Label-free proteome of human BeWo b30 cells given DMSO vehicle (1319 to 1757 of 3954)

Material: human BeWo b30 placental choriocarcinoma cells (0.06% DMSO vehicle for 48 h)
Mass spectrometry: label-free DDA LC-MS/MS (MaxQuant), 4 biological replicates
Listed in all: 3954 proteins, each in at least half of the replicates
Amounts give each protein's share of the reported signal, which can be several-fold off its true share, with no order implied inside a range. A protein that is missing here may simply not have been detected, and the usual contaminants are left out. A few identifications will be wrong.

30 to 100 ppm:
gene name	accession
AAMP	Q13685
ABCE1	P61221
ACAA1	P09110
ACAA2	P42765
ACTR1A	P61163
ACTR2	P61160
ADSL	P30566
AHCYL1	O43865
AIFM1	O95831
AKR7A2	O43488
AKT1S1	Q96B36
ALDH18A1	P54886
ALDH1B1	P30837
ALDH4A1	P30038
ALPG	P10696
ANKHD1	Q8IWZ3
AP1B1	Q10567
APMAP	Q9HDC9
ARF4	P18085
ARFGAP1	Q8N6T3
ARHGAP29	Q52LW3
ARID1A	O14497
ARMT1	Q9H993
ARPC1B	O15143
ARPC2	O15144
ARPP19	P56211
ATG3	Q9NT62
ATP12A	P54707
ATP1B1	P05026
ATP5MK	Q96IX5
ATP5PB	P24539
BCL9L	Q86UU0
BET1	O15155
BOD1L1	Q8NFC6
BOLA3	Q53S33
BRD7	Q9NPI1
BRIX1	Q8TDN6
BZW2	Q9Y6E2
C5orf22	Q49AR2
C6orf120	Q7Z4R8
CCDC86	Q9H6F5
CCNB1	P14635
CD276	Q5ZPR3
CD55	P08174
CDC42EP4	Q9H3Q1
CDCA3	Q99618
CDKN2AIPNL	Q96HQ2
CHAMP1	Q96JM3
CHCHD4	Q8N4Q1
CHLSN	Q9BRJ6
CHMP1A	Q9HD42
CHTOP	Q9Y3Y2
CLDN6	P56747
CLIC3	O95833
CLPP	Q16740
CLPX	O76031
CNBP	P62633
CNTRL	Q7Z7A1
COA6	Q5JTJ3
COIL	P38432
COMMD9	Q9P000
COPB2	P35606
COPG1	Q9Y678
COPS4	Q9BT78
COPS7B	Q9H9Q2
COPS8	Q99627
COPZ1	P61923
COX7A2	P14406
CREG1	O75629
CRK	P46108
CRTAP	O75718
CSNK2A1	P68400
CSRP2	Q16527
CSTF1	Q05048
CSTF2T	Q9H0L4
CTCF	P49711
CTNNBL1	Q8WYA6
CTSL	P07711
CTSV	O60911
CUL4B	Q13620
CWC15	Q9P013
CYB5R3	P00387
CYCS	Y-FGCZCont00165
DBT	P11182
DCTN1	Q14203
DCUN1D1	Q96GG9
DDAH2	O95865
DDI2	Q5TDH0
DDX18	Q9NVP1
DFFA	O00273
DHFR	P00374
DHX15	O43143
DLG1	Q12959
DNAJA3	Q96EY1
DNAJB12	Q9NXW2
DNAJB6	O75190
DNPEP	Q9ULA0
DPF3	Q92784
DPP3	Q9NY33
DPYSL2	Q16555
DYNC1LI2	O43237
ECE1	P42892
ECH1	Q13011
ECT2L	Q008S8
EEF1E1	O43324
EIF1AD	Q8N9N8
EIF2A	Q9BY44
EIF2AK2	P19525
EIF3E	P60228
EIF4A3	P38919
EPB41L2	O43491
EPN1	Q9Y6I3
ERC1	Q8IUD2
ERLIN1	O75477
ESF1	Q9H501
ESPNL	Q6ZVH7
ESYT1	Q9BSJ8
EXOSC6	Q5RKV6
FAF2	Q96CS3
FAH	P16930
FAHD2A	Q96GK7
FAM169A	Q9Y6X4
FBL	P22087
FDX1	P10109
FDXR	P22570
FHL2	Q14192
FKBP10	Q96AY3
FKBP8	Q14318
GATC	O43716
GBP1	P32455
GCLM	P48507
GCN1	Q92616
GLUD1	P00367
GNAI3	P08754
GNL3	Q9BVP2
GOLPH3	Q9H4A6
GOSR2	O14653
GPATCH4	Q5T3I0
GPATCH8	Q9UKJ3
GSPT2	Q8IYD1
GTF2I	P78347
GYG1	P46976
H1-0	P07305
H1-2	P16403
HADHB	P55084
HAGH	Q16775
HARS	Y-FGCZCont00077
HCCS	P53701
HDAC2	Q92769
HDDC2	Q7Z4H3
HIBCH	Q6NVY1
HK2	P52789
HM13	Q8TCT9
HMBS	P08397
HMGN1	P05114
HRAS	Y-FGCZCont00129
HSPB8	Q9UJY1
HSPBP1	Q9NZL4
IARS1	P41252
IDH3A	P50213
IGBP1	P78318
IKBKG	Q9Y6K9
ILK	Q13418
INCENP	Q9NQS7
IPO4	Q8TEX9
IPO7	O95373
IPO9	Q96P70
ITGB6	P18564
ITPA	Q9BY32
ITSN1	Q15811
KDM3B	Q7LBC6
KPNA3	O00505
KPNA4	O00629
LAMB2	P55268
LBR	Q14739
LEMD2	Q8NC56
LETM1	O95202
LIG1	P18858
LIG3	P49916
LIN28A	Q9H9Z2
LLPH	Q9BRT6
LRP1	Q07954
LRRC1	Q9BTT6
LSM14A	Q8ND56
LSM14B	Q9BX40
LSM6	P62312
LSR	Q86X29
LTV1	Q96GA3
LUC7L	Q9NQ29
LYAR	Q9NX58
LYPLA1	O75608
MAGOHB	Q96A72
MAP7	Q14244
MCM2	P49736
MCM5	P33992
MCM7	P33993
MCMBP	Q9BTE3
MEAF6	Q9HAF1
METAP1	P53582
METAP2	P50579
MICALL1	Q8N3F8
MMUT	P22033
MOB1A	Q9H8S9
MORF4L2	Q15014
MPHOSPH6	Q99547
MPP7	Q5T2T1
MRPL30	Q8TCC3
MRPL38	Q96DV4
MRPL42	Q9Y6G3
MRPL43	Q8N983
MRPL54	Q6P161
MRPL58	Q14197
MRPS18B	Q9Y676
MRPS34	P82930
MRPS35	P82673
MRPS6	P82932
MRPS7	Q9Y2R9
MSH6	P52701
MSX2	P35548
MT-CO1	P00395
MTDH	Q86UE4
MTHFD2	P13995
MTREX	P42285
MTX2	O75431
NAPA	P54920
NDUFA2	O43678
NDUFA7	O95182
NDUFAF4	Q9P032
NDUFS8	O00217
NDUFV1	P49821
NFATC2IP	Q8NCF5
NGDN	Q8NEJ9
NIT2	Q9NQR4
NOL7	Q9UMY1
NOP53	Q9NZM5
NOPCHAP1	Q8N5I9
NRBP1	Q9UHY1
NRDC	O43847
NT5DC1	Q5TFE4
NUDT1	P36639
NUDT9	Q9BW91
NUP133	Q8WUM0
NUP155	O75694
NUP35	Q8NFH5
NUP43	Q8NFH3
NUSAP1	Q9BXS6
OGFOD1	Q8N543
P3H1	Q32P28
PAK1	Q13153
PAM16	Q9Y3D7
PAPOLA	P51003
PARD6B	Q9BYG5
PBDC1	Q9BVG4
PCK2	Q16822
PCM1	Q15154
PDCD6	O75340
PDHX	O00330
PDLIM5	Q96HC4
PGD	P52209
PGP	A6NDG6
PHAX	Q9H814
PHF3	Q92576
PIP4K2C	Q8TBX8
PITPNB	P48739
PLOD3	O60568
PLRG1	O43660
PMM2	O15305
PMVK	Q15126
POGLUT3	Q7Z4H8
POLR2B	P30876
POLR2J	P52435
POM121C	A8CG34
POR	P16435
POU2F1	P14859
PPA2	Q9H2U2
PPIH	O43447
PPIL4	Q8WUA2
PPP1CC	P36873
PPP1R2	P41236
PPP1R9B	Q96SB3
PPP2R1B	P30154
PPP2R2A	P63151
PPP3R1	P63098
PPP5C	P53041
PRCC	Q92733
PREP	P48147
PRMT1	Q99873
PRMT5	O14744
PRP4K	Q13523
PRPF31	Q8WWY3
PRRC1	Q96M27
PRRC2A	P48634
PSMB2	P49721
PSMB5	P28074
PSMD3	O43242
PSMD6	Q15008
PTPN11	Q06124
PTPN12	Q05209
PUF60	Q9UHX1
PUM1	Q14671
PUS7	Q96PZ0
QKI	Q96PU8
QPRT	Q15274
RAB18	Q9NP72
RAB31	Q13636
RAB5C	P51148
RAB6A	P20340
RABEP1	Q15276
RABL6	Q3YEC7
RACGAP1	Q9H0H5
RAI14	Q9P0K7
RBBP6	Q7Z6E9
RBM26	Q5T8P6
RBM42	Q9BTD8
RBM7	Q9Y580
RCC2	Q9P258
REEP5	Q00765
RNF114	Q9Y508
RNF2	Q99496
RNF20	Q5VTR2
RNPS1	Q15287
RPL13A	P40429
RPL18A	Q02543
RPL21	P46778
RPL32	P62910
RPL38	P63173
RPRD2	Q5VT52
RPS23	P62266
RPS24	P62847
RPS26	P62854
RPS27	P42677
RPS27L	Q71UM5
RREB1	Q92766
RRP15	Q9Y3B9
RSRC2	Q7L4I2
RSU1	Q15404
RTF1	Q92541
RUVBL2	Q9Y230
SAAL1	Q96ER3
SAP30BP	Q9UHR5
SAR1B	Q9Y6B6
SCAF4	O95104
SCAMP1	O15126
SCO1	O75880
SDF2	Q99470
SEC16A	O15027
SEC23B	Q15437
SEC63	Q9UGP8
SH3BGRL	O75368
SH3BP1	Q9Y3L3
SH3GLB2	Q9NR46
SH3KBP1	Q96B97
SIL1	Q9H173
SIN3A	Q96ST3
SLC25A13	Q9UJS0
SLC25A3	Q00325
SLC5A6	Q9Y289
SLTM	Q9NWH9
SLU7	O95391
SMARCA5	O60264
SMC2	O95347
SMS	P52788
SNAP29	O95721
SNRPE	P62304
SP3	Q02447
SPART	Q8N0X7
SPINT1	O43278
SRM	P19623
SRP68	Q9UHB9
SRP72	O76094
SS18	Q15532
STRN	O43815
STX4	Q12846
STX8	Q9UNK0
SUPT16H	Q9Y5B9
SUPT5H	O00267
SURF4	O15260
SYAP1	Q96A49
SYNJ2BP	P57105
TACC1	O75410
TAF10	Q12962
TBC1D5	Q92609
TBCB	Q99426
TBCE	Q15813
TFEB	P19484
TGOLN2	O43493
THOP1	P52888
TIAL1	Q01085
TIMM8A	O60220
TIMM9	Q9Y5J7
TLE1	Q04724
TLE3	Q04726
TMED5	Q9Y3A6
TMF1	P82094
TOM1	O60784
TOMM6	Q96B49
TOP2B	Q02880
TRA2A	Q13595
TRAPPC3	O43617
TRIM33	Q9UPN9
TRIP10	Q15642
TRIP11	Q15643
TRIP6	Q15654
TSFM	P43897
TUBB4A	P04350
TUBG1	P23258
UBE2G2	P60604
UBE2K	P61086
UBFD1	O14562
UBQLN4	Q9NRR5
UGDH	O60701
UQCRFS1	P47985
UQCRH	P07919
URI1	O94763
UROD	P06132
USO1	O60763
USP15	Q9Y4E8
VAT1	Q99536
VPS13D	Q5THJ4
VPS29	Q9UBQ0
VPS35	Q96QK1
VRK1	Q99986
VTI1B	Q9UEU0
WASF2	Q9Y6W5
WASHC2A	Q641Q2
WBP4	O75554
WDHD1	O75717
WDR43	Q15061
WDR70	Q9NW82
WIZ	O95785
WTAP	Q15007
XPO5	Q9HAV4
XRCC1	P18887
YLPM1	P49750
YTHDF3	Q7Z739
ZC3H13	Q5T200
ZMPSTE24	O75844
ZMYND8	Q9ULU4
ZNRD2	O60232